## Caenorhabditis elegans spd-5 (Spindle-defective protein 5) [P91349]

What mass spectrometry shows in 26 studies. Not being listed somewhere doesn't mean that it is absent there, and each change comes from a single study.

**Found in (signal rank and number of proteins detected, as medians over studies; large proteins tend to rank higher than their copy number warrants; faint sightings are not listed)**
- gonad — rank 720 of 2700 (1 study)
- young adult — rank 1100 of 5200 (2 studies, 560 to 1600)
- embryo — rank 680 of 1900 (1 study)
- whole animal — rank 1200 of 4700 (4 studies, 1100 to 1500)
- whole organism — rank 1600 of 4100 (6 studies, 630 to 2600)
- L4 larva — rank 2200 of 6000 (1 study)
- gravid adult — rank 1800 of 3400 (1 study)
- whole body — rank 2400 of 5200 (6 studies, 2100 to 3300)

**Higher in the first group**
- adult day 10 vs adult day 1 [single whole adult Caenorhabditis elegans worms]: 1.6× (n=10)
- L3 larvae (exiting dauer) vs dauer larvae [whole daf-2(e1370) mutant Caenorhabditis elegans larvae]: quantified only in L3 larva (n=3)
- added Sip1 vs no added chaperone [soluble fraction of lysate from non-synchronized hsp-17 deletion Caenorhabditis elegans heated at 37 °C]: 2× (n=4)
- day 5 vs day 1 of adulthood, wild type [whole adult C. elegans worms]: 1.6× (n=4)
- day 15 vs day 1 of adulthood, wild type [whole adult C. elegans worms]: 1.5× (n=4)
- adult day 12 vs adult day 2, both control RNAi [whole adult Caenorhabditis elegans worms fed E. coli HT115]: 1.5× (n=5)
- 200 µg/mL silica nanoparticles vs water mock control [whole 4-day-old adult Caenorhabditis elegans EG1285 unc-47p::GFP GABAergic reporter worms]: 1.5× (n=6)

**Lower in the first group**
- added Sip1 vs no added chaperone [insoluble fraction of lysate from non-synchronized hsp-17 deletion Caenorhabditis elegans heated at 37 °C]: 2.6× (n=4)
- daf-2(e1370) vs wild type, both at day 15 of adulthood [whole adult C. elegans worms]: 1.9× (n=4)
- rpn-6 RNAi vs empty vector RNAi [whole day 5 adult Caenorhabditis elegans worms]: quantified only in Vector RNAi (n=3)

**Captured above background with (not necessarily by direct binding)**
- MSTR-1::TurboID pull-down vs wild-type N2 (no TurboID) [streptavidin pull-downs from L4-stage Caenorhabditis elegans worms grown on OP50 with biotin at 25 C]: quantified only in MSTR-1 TurboID (n=3)
- DAF-16::TurboID pull-down vs control line pull-down, wild-type background [streptavidin pull-downs of biotinylated proteins from whole Caenorhabditis elegans animals]: 220× (n=3)
- DAF-16::TurboID pull-down in daf-2(e1370) vs control line pull-down [streptavidin pull-downs of biotinylated proteins from whole Caenorhabditis elegans animals]: 57× (n=3)
- Sip1 pull-down vs pre-immune serum control, at 37 °C [antiserum co-immunoprecipitations from lysate of mixed-stage Caenorhabditis elegans worms]: 3.6× (n=3)

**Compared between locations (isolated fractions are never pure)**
- gonad vs intestine, tissue pooled from five worms [Caenorhabditis elegans]: quantified only in gonad, 5 worms (n=4)